## wech (Protein wech) in Drosophila melanogaster

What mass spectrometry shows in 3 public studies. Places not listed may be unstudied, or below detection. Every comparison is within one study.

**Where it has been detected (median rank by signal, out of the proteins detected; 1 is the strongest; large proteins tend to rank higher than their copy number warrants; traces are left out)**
- embryo: #1000 of 1600 (1 study)
- preblastoderm embryo extract: #1600 of 2500 (1 study)

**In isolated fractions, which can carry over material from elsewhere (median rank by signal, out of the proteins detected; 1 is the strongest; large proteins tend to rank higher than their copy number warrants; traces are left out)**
- embryo, nucleus: #720 of 3600 (1 study)